## tufm – Elongation factor Tu, Danio rerio

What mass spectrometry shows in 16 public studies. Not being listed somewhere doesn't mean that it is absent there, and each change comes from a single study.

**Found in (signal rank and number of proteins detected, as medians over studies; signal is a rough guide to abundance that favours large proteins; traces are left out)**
ventricle; no. 150 of 5000 (1 study)
atrium; no. 170 of 5300 (1 study)
embryo; no. 180 of 2700 (2 studies, 100 to 250)
heart atrium; no. 120 of 830 (1 study)
sperm; no. 300 of 4700 (1 study)
heart; no. 160 of 1200 (1 study)
PAC2 cells; no. 560 of 6400 (1 study)
liver; no. 700 of 5200 (1 study)
larval trunk; no. 950 of 5700 (1 study)
endothelial cells; no. 640 of 2000 (1 study)
heart ventricle; no. 310 of 440 (1 study)
gastrointestinal tract; no. 640 of 1700 (1 study)
testis; no. 530 of 1100 (1 study)
eye; no. 830 of 2700 (1 study)
larva; no. 710 of 1300 (1 study)

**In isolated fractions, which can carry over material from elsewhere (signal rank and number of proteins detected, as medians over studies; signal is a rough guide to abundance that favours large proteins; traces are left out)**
retina photoreceptors, outer segments; no. 89 of 1000 (1 study)
skeletal muscle, mitochondria; no. 99 of 1100 (1 study)